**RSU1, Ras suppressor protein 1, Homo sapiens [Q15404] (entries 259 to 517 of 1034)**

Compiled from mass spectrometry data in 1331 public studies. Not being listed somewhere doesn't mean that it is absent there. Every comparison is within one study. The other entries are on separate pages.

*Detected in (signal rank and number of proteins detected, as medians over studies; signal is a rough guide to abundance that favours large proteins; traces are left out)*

UT-7 cells [#1200 of 5900 (1 study)]
OPM-2 cells [#1400 of 8100 (1 study)]
MOLM-13 cells [#1400 of 7600 (2 studies, 1100 to 1700)]
hepatic stellate cells [#1300 of 6400 (1 study)]
meibomian gland carcinoma cells [#970 of 3800 (1 study)]
QBI-293 cells [#1300 of 7000 (1 study)]
trophectoderm-like cells [#1500 of 8600 (1 study)]
neural progenitor cells [#1300 of 6500 (4 studies, 1000 to 2200)]
pericytes (Homo sapiens with Human immunodeficiency virus 1 with Severe acute respiratory syndrome coronavirus 2) [#1300 of 6500 (1 study)]
ARPE-19 cells [#1300 of 6600 (2 studies, 640 to 2000)]
duodenum [#620 of 1500 (1 study)]
SIG-M5 cells [#1200 of 5800 (1 study)]
MOLT-4 cells [#1200 of 5600 (2 studies, 1100 to 1300)]
RD cells (Homo sapiens with Enterovirus A71) [#830 of 2600 (1 study)]
pancreatic stellate cells [#840 of 2600 (2 studies, 590 to 1100)]
HEL cells [#1200 of 5500 (1 study)]
pericytes (Homo sapiens with Severe acute respiratory syndrome coronavirus 2) [#1300 of 6500 (1 study)]
melanoma [#1400 of 7300 (3 studies, 1200 to 1400)]
Flp-In 293 cells [#1400 of 7700 (1 study)]
osteosarcoma cells [#1400 of 7100 (1 study)]
kidney [#900 of 3000 (9 studies, middle half 760 to 910)]
SUM159PT cells [#1200 of 5600 (5 studies, 630 to 1500)]
iPSC-derived myoblasts [#1300 of 5700 (1 study)]
skin-derived mast cells [#1100 of 4100 (1 study)]
skeletal muscle myotubes [#980 of 3400 (2 studies, 700 to 1300)]
SK-OV-3 cells [#1100 of 3900 (5 studies, 760 to 2000)]
pancreatic cancer cells [#1300 of 6300 (3 studies, 610 to 3000)]
Huh1 cells [#1300 of 5900 (2 studies, 950 to 1600)]
MFM223 and MDA-MB-231 cells [#1400 of 6900 (1 study)]
HaCaT cells [#1300 of 5800 (5 studies, 990 to 2700)]
oral squamous cell carcinoma [#1100 of 4600 (1 study)]
SKOV3-IP1 cells [#1300 of 6300 (1 study)]
sonicate fluid [#740 of 1900 (2 studies, 630 to 850)]
A549 cells (Homo sapiens with Human adenovirus C serotype 5) [#1300 of 5600 (1 study)]
pericytes [#1400 of 6500 (1 study)]
OE19 cells [#980 of 3200 (1 study)]
induced pluripotent stem cells [#1500 of 7300 (17 studies, middle half 1100 to 1900)]
bronchial epithelial cells (Homo sapiens with Severe acute respiratory syndrome coronavirus 2) [#1300 of 5400 (1 study)]
oral squamous cell carcinoma tissue [#710 of 1700 (1 study)]
HLE-B3 cells [#1200 of 4600 (1 study)]
SNU-C5 cells [#1500 of 8000 (1 study)]
LNCaP AI cells [#1400 of 6700 (1 study)]
H4 cells [#1200 of 5100 (1 study)]
iPS cells [#1100 of 3800 (4 studies, 750 to 1400)]
THP-1 macrophages [#1200 of 4800 (9 studies, middle half 890 to 1300)]
exocrine pancreas [#1300 of 5800 (2 studies, 1200 to 1400)]
ES-2 cells [#1200 of 4800 (1 study)]
temporal artery [#1100 of 4200 (1 study)]
SNU-C5 cells (Homo sapiens with Escherichia coli) [#1700 of 9100 (1 study)]
NALM-6 cells [#1600 of 8100 (1 study)]
hematopoietic stem cells [#1000 of 3500 (1 study)]
stem cell-derived cardiomyocyte aggregates [#1100 of 4000 (1 study)]
SD-1 cells [#1300 of 5700 (1 study)]
surgical drain fluid [#720 of 1700 (1 study)]
ovary [#1100 of 3600 (2 studies, 1000 to 1100)]
OCI-AML2 cells [#1300 of 5200 (2 studies, 1200 to 1300)]
peripheral blood leukemia cells [#1300 of 5600 (3 studies, 850 to 1500)]
U937 cells [#1300 of 5400 (6 studies, 940 to 1600)]
iPSC-derived astrocytes [#1500 of 6800 (4 studies, 750 to 2600)]
hepatic progenitor cells [#1000 of 3400 (1 study)]
iPSC-derived astrocytes (Homo sapiens with JC polyomavirus) [#1500 of 7600 (1 study)]
PL-21 cells [#1300 of 5700 (1 study)]
bronchial epithelial cells [#1300 of 5500 (1 study)]
A549 cells [#1400 of 6300 (27 studies, middle half 1100 to 1800)]
OV231 cells [#1500 of 7200 (1 study)]
SK-MEL-2 cells [#1400 of 6600 (1 study)]
medulloblastoma [#1600 of 7700 (2 studies, 1400 to 1700)]
JHOC-5 cells [#1500 of 6900 (2 studies, 1100 to 1800)]
glioma stem cells [#1500 of 7000 (3 studies, 810 to 1700)]
bronchial epithelial cells (Homo sapiens with Severe acute respiratory syndrome-related coronavirus) [#1300 of 5400 (1 study)]
Caki-1 cells [#840 of 2200 (3 studies, 640 to 1500)]
SW480 cells [#1400 of 6500 (9 studies, middle half 1200 to 1900)]
ERα-CALUX cells [#1200 of 4700 (1 study)]
H460 cells [#1500 of 6500 (1 study)]
T cells [#1100 of 3900 (6 studies, 1000 to 2000)]
RS4;11 cells [#1400 of 5800 (1 study)]
mammary epithelial and breast cancer cell lines [#1200 of 4300 (1 study)]
SK-HEP-1 cells [#1100 of 3600 (1 study)]
jejunal mucosa [#1500 of 6400 (1 study)]
H441 cells [#1600 of 7700 (2 studies, 1500 to 1700)]
CD34+ bone marrow cells [#1200 of 4100 (1 study)]
HT-29 cells [#1600 of 7500 (5 studies, 840 to 2800)]
dental pulp [#540 of 870 (1 study)]
neural stem cells [#1700 of 8400 (2 studies, 1600 to 1800)]
U2OS cells [#1300 of 5200 (18 studies, middle half 1100 to 1600)]
A549-hACE2 cells (Homo sapiens with Severe acute respiratory syndrome coronavirus 2) [#1500 of 6700 (1 study)]
HFF cells infected with parasites (Toxoplasma gondii with Homo sapiens) [#1200 of 4000 (1 study)]
mature scar [#690 of 1400 (1 study)]
lung alveoli [#760 of 1700 (1 study)]
primary hepatocytes [#1400 of 5400 (2 studies, 1300 to 1400)]
lymphoma cell lines [#1800 of 9100 (1 study)]
THP-1 cells (Homo sapiens with Mycobacterium marinum) [#1000 of 3100 (1 study)]
intestinal epithelial cell monolayers [#1400 of 5500 (1 study)]
skeletal muscle [#890 of 2300 (12 studies, middle half 780 to 1100)]
A549-hACE2 cells [#1500 of 6700 (1 study)]
drain fluid [#720 of 1500 (1 study)]
skin mast cells [#1000 of 2900 (1 study)]
hepatocyte-like cells [#1100 of 3300 (1 study)]
SKM-1 cells [#1500 of 6000 (1 study)]
intrahepatic cholangiocarcinoma cell lines [#970 of 2700 (1 study)]
SW1710 cells [#950 of 2500 (1 study)]
Ishikawa cells [#1400 of 5400 (2 studies)]
liver [#1300 of 4800 (18 studies, middle half 1100 to 1400)]
CD4+ T cells [#1400 of 5200 (4 studies, 640 to 3900)]
medulloblastoma tumor [#1700 of 8300 (1 study)]
N/TERT keratinocytes [#1300 of 4700 (1 study)]
THP-1 cells [#1300 of 4800 (16 studies, middle half 1100 to 1400)]
HPNE cells [#1400 of 4900 (1 study)]
KM12 cells [#1400 of 5500 (2 studies, 1000 to 1900)]
Mast97 cells [#1800 of 8700 (1 study)]
MIA PaCa-2 cells [#1400 of 5200 (11 studies, middle half 860 to 1600)]
MUTZ-3 cells [#1300 of 4200 (1 study)]
urothelial cells [#1700 of 7500 (1 study)]
786-O cells [#850 of 1900 (2 studies, 430 to 1300)]
peripheral blood AML blasts [#1400 of 5500 (1 study)]
LS180 cells [#2000 of 11000 (1 study)]
urothelial cells (Homo sapiens with BK polyomavirus) [#1700 of 7500 (1 study)]
esophageal epithelium [#980 of 2500 (1 study)]
NCI-H2030 cells [#1500 of 5600 (2 studies, 1300 to 1600)]
transplanted colon organoids [#1300 of 4700 (1 study)]
GAMG cells [#1600 of 7000 (2 studies, 1600 to 1700)]
SF188 cells [#1000 of 2800 (1 study)]
H4 neuroglioma cells [#1200 of 3500 (1 study)]
U1 cells (Homo sapiens with Human immunodeficiency virus 1) [#1600 of 6400 (1 study)]
dermal interstitial fluid [#700 of 1300 (1 study)]
peripheral blood mononuclear cells [#1500 of 5900 (5 studies, 59 to 1900)]
K029A cells [#1600 of 6600 (1 study)]
Huh7 cells [#1700 of 7300 (10 studies, middle half 1400 to 3000)]
Ewing sarcoma xenograft tumors (Homo sapiens with Mus musculus) [#1500 of 5600 (1 study)]
heart [#1000 of 2800 (5 studies, 360 to 1400)]
iPSC-derived cardiomyocyte differentiation culture [#1300 of 4400 (1 study)]
RPTEC/TERT1 cells [#1100 of 3300 (2 studies, 1000 to 1300)]
SEM cells [#1800 of 8100 (1 study)]
ileum [#1200 of 3500 (1 study)]
SK-MEL-28 cells [#1700 of 7000 (2 studies, 1500 to 1800)]
NCI-H1650 cells [#1200 of 3300 (1 study)]
breast tumor [#1300 of 4100 (5 studies, 660 to 1600)]
craniopharyngioma [#1200 of 3600 (1 study)]
OCI-AML3 cells [#1300 of 4300 (3 studies, 1200 to 1600)]
astrocytes (Homo sapiens with Severe acute respiratory syndrome coronavirus 2) [#1500 of 5600 (1 study)]
peripheral blood leukocytes [#1300 of 4100 (1 study)]
KG-1 cells [#1600 of 6000 (1 study)]
WPMY-1 cells [#1100 of 3100 (1 study)]
adipose tissue mast cells [#1100 of 3000 (1 study)]
AML blasts [#1500 of 5800 (2 studies, 1500 to 1600)]
SK-N-SH cells (Homo sapiens with Severe acute respiratory syndrome coronavirus 2) [#1400 of 4600 (1 study)]
HCA2 fibroblasts [#900 of 2000 (1 study)]
LOUCY cells [#1200 of 3600 (1 study)]
nasal mucosa [#1000 of 2400 (2 studies, 410 to 1600)]
HK-2 cells [#1400 of 4600 (2 studies, 1200 to 1500)]
T2 cells [#1400 of 4700 (1 study)]
alveolar type 2 epithelial cells [#1000 of 2600 (1 study)]
A375R cells [#1500 of 5600 (1 study)]
differentiated neural progenitor cells [#1600 of 5900 (1 study)]
CHLA-266 cells [#1100 of 2700 (1 study)]
OECM-1 cells [#1700 of 6700 (1 study)]
HMEC-1 cells [#1200 of 3300 (1 study)]
midbrain organoids [#1600 of 6300 (1 study)]
pancreatic tumor epithelium [#1200 of 3200 (1 study)]
iPSC-derived midbrain dopaminergic neurons [#1700 of 6800 (2 studies, 1600 to 1800)]
A549 cells (Homo sapiens with Influenza A virus) [#1700 of 7100 (4 studies, 1600 to 2900)]
NCI-H292 cells [#1600 of 6000 (1 study)]
ReN-derived astrocytes [#1000 of 2300 (1 study)]
chronic lymphocytic leukemia cells [#1300 of 3800 (3 studies, 860 to 1400)]
pancreas [#1400 of 4500 (5 studies, 1400 to 2400)]
decidua [#910 of 1900 (1 study)]
Kasumi-1 cells [#1400 of 4500 (3 studies, 1300 to 1700)]
amnion [#960 of 2100 (1 study)]
SU-DIPGXIII cells [#1100 of 2600 (1 study)]
tear fluid [#1200 of 3100 (3 studies, 1100 to 2000)]
giant cell tumor of bone cells [#1800 of 7000 (1 study)]
U251 cells [#1600 of 5400 (3 studies, 1500 to 1900)]
A1847 cells [#1400 of 4400 (1 study)]
WM239A cells [#1800 of 7200 (1 study)]
high-grade glioma [#1400 of 4600 (1 study)]
iPSC-derived neural stem cells [#820 of 1500 (1 study)]
JeKo-1 cells [#1600 of 5500 (1 study)]
OKF6/TERT1 cells [#1400 of 4100 (1 study)]
MCF10A cells [#1700 of 6000 (8 studies, middle half 1300 to 2000)]
pluripotent stem cells [#1600 of 5600 (1 study)]
bone marrow stromal stem cells [#1300 of 3700 (1 study)]
MDA-MB-468 cells [#1600 of 5600 (5 studies, 1100 to 2100)]
low-grade serous ovarian carcinoma cell lines [#1600 of 5500 (1 study)]
HT-1080 cells [#1500 of 5000 (5 studies, 1100 to 1600)]
bone marrow plasma cells [#1700 of 5900 (1 study)]
BeWo b30 cells [#1400 of 4000 (1 study)]
stem cell-derived islets [#1500 of 4700 (1 study)]
Merkel cell carcinoma xenograft tumor (Homo sapiens with Mus musculus) [#2300 of 11000 (1 study)]
Hep3B2.1-7 cells [#1800 of 6600 (1 study)]
ovarian carcinoma [#1500 of 4400 (1 study)]
MDA-MB-415 cells [#1400 of 4000 (1 study)]
BT-474 cells [#1700 of 5800 (4 studies, 1200 to 2200)]
keratinocytes [#1400 of 4100 (6 studies, 840 to 2100)]
low-density neutrophils [#1300 of 3200 (1 study)]
MM.1S cells [#1700 of 5900 (7 studies, 1200 to 3400)]
thyroid [#970 of 1900 (1 study)]
MCF7 and T47D cells [#1900 of 7400 (1 study)]
dorsolateral prefrontal cortex [#1200 of 2800 (1 study)]
liver spheroids [#1700 of 5900 (1 study)]
organotypic epidermis [#1800 of 6700 (1 study)]
triple-negative breast cancer cells [#1100 of 2300 (1 study)]
fibroblasts (Homo sapiens with Human betaherpesvirus 5) [#1900 of 6900 (1 study)]
trophectoderm stem cells [#1200 of 3000 (1 study)]
Mono-Mac-6 cells [#1700 of 6000 (1 study)]
JSQ-3 cells [#1300 of 3300 (1 study)]
astrocytes (Homo sapiens with Human immunodeficiency virus 1 with Severe acute respiratory syndrome coronavirus 2) [#1700 of 5600 (1 study)]
imBMEP-A cells [#1300 of 3500 (1 study)]
MDA-MB-231-LM2 cells [#1700 of 5600 (1 study)]
intervertebral disc [#850 of 1400 (1 study)]
BT-549 cells [#1700 of 5900 (4 studies, 1400 to 2000)]
SUIT-2 cells [#1000 of 2100 (1 study)]
UM-UC-3 cells [#1500 of 4100 (2 studies, 1000 to 2000)]
left atrial appendage [#1100 of 2200 (1 study)]
A673 cells [#1800 of 5900 (2 studies, 1000 to 2500)]
MDA-MB-231 cells [#1600 of 4700 (33 studies, middle half 1200 to 1900)]
PC-3 cells [#1800 of 6400 (9 studies, middle half 1400 to 2400)]
chorionic villi [#900 of 1500 (1 study)]
Jurkat cells [#1800 of 6200 (15 studies, middle half 1100 to 1900)]
HCC1937 cells [#1500 of 4100 (1 study)]
macrophages [#1400 of 3600 (2 studies, 820 to 2000)]
A431 cells [#1800 of 6200 (2 studies, 1000 to 2700)]
CaOV3 cells [#1700 of 5000 (1 study)]
NB1 cells [#2100 of 8300 (2 studies, 1000 to 3300)]
MO3.13 cells [#1200 of 2400 (2 studies, 910 to 1400)]
lung adenocarcinoma cells [#2000 of 7100 (2 studies, 600 to 3300)]
A-498 cells [#1700 of 5300 (2 studies, 1400 to 2000)]
Ramos cells [#1600 of 4500 (5 studies, 430 to 2300)]
HEK293T cells [#1700 of 5500 (41 studies, middle half 1200 to 2200)]
NCI-H838 cells [#1300 of 3100 (1 study)]
LNCaP cells [#1900 of 6300 (5 studies, 1300 to 3700)]
HAP1 cells [#2000 of 7100 (11 studies, middle half 1600 to 2300)]
embryoid bodies [#2000 of 7200 (1 study)]
Calu-3 cells [#2000 of 7400 (2 studies, 1200 to 2800)]
HEK293 cells [#1900 of 6800 (36 studies, middle half 1600 to 2500)]
pancreatic duct-like organoids [#1700 of 5200 (2 studies, 1600 to 1700)]
proximal tubular epithelial cells [#1900 of 6400 (1 study)]
telencephalic organoids [#1800 of 5900 (1 study)]
HEK293 Flp-In cells [#2200 of 8400 (1 study)]
uterine fluid [#1200 of 2400 (1 study)]
OCI-AML5 cells [#1800 of 5900 (1 study)]
stratum corneum [#1400 of 3500 (1 study)]
SW620 cells [#1900 of 6700 (4 studies, 1400 to 2400)]
C-28/I2 cells [#1500 of 3800 (1 study)]
AsPC-1 cells [#1500 of 4000 (3 studies, 700 to 1500)]
AML cells [#1800 of 5800 (4 studies, 1100 to 2800)]
ovarian clear cell carcinoma cells [#1900 of 6100 (1 study)]
MV4-11 cells [#1900 of 6300 (6 studies, 860 to 2500)]
cervical squamous cell carcinoma cells [#1900 of 6300 (1 study)]
LP-1 cells [#2200 of 8100 (1 study)]
conventional CD4+ T cells [#1300 of 3000 (1 study)]
kidney organoids [#1500 of 3800 (2 studies, 1400 to 1700)]
Hs 766T cells [#1200 of 2400 (2 studies, 1000 to 1400)]
choroid plexus organoids [#1900 of 6300 (1 study)]
pancreatic islets [#1700 of 4700 (3 studies, 1200 to 2200)]
HepG2 cells [#2000 of 6400 (18 studies, middle half 1600 to 2400)]
amygdala [#1000 of 1700 (1 study)]
2-cell embryo [#1900 of 6100 (1 study)]
MM6 cells [#1900 of 5900 (1 study)]
myocardium [#1300 of 2800 (1 study)]